## Caenorhabditis elegans ucr-2.1 Ubiquinol-Cytochrome c oxidoReductase complex

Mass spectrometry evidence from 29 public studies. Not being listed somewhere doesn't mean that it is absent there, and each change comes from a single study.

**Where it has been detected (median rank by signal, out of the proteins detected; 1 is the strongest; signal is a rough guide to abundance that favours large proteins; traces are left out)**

  whole body (Caenorhabditis elegans with Salmonella enterica) — rank 23 of 320 (1 study)
  larva — rank 270 of 3300 (1 study)
  intestine — rank 230 of 2100 (1 study)
  dauer larva — rank 340 of 3100 (1 study)
  whole animal — rank 430 of 4700 (4 studies, 320 to 1100)
  whole body — rank 440 of 4700 (7 studies, 27 to 770)
  whole organism — rank 450 of 4100 (6 studies, 300 to 980)
  adult worm — rank 360 of 2100 (1 study)
  L4 larva — rank 340 of 1700 (1 study)
  whole worm — rank 320 of 1400 (1 study)
  young adult — rank 520 of 3000 (4 studies, 310 to 630)
  gonad — rank 1600 of 2500 (1 study)

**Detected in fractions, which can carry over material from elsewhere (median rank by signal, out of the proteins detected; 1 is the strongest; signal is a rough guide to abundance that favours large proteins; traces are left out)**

  whole animal, polysomes — rank 120 of 2900 (1 study)
  whole animal, insoluble fraction — rank 290 of 3900 (1 study)
  whole-animal lysate, insoluble fraction — rank 350 of 2700 (1 study)
  whole-animal lysate, soluble fraction — rank 610 of 4000 (1 study)

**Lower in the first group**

  single whole adult Caenorhabditis elegans worms; adult day 10 vs adult day 1: 2.8-fold (n=10)
  single whole adult Caenorhabditis elegans worms; adult day 10 vs adult day 5: 2.5-fold (n=10)
  insoluble protein aggregates from Caenorhabditis elegans; day 6 vs day 0, wild type: 1.7-fold (n=3)
  whole adult Caenorhabditis elegans worms fed E. coli HT115; adult day 12 vs adult day 2, both control RNAi: 1.7-fold (n=5)

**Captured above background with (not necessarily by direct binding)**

  TurboID proximity-labelling pull-downs from adult Caenorhabditis elegans; TurboID::PRG-1 pull-down vs TurboID::PIE-1 3'UTR control: 3-fold (n=3)

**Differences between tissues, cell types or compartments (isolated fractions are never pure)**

  Caenorhabditis elegans; gonad vs intestine, single-worm tissue: 50-fold lower (n=6)
  Caenorhabditis elegans; gonad vs intestine, tissue pooled from five worms: 38-fold lower (n=4)
  Caenorhabditis elegans; gonad vs intestine: 65-fold lower (n=3)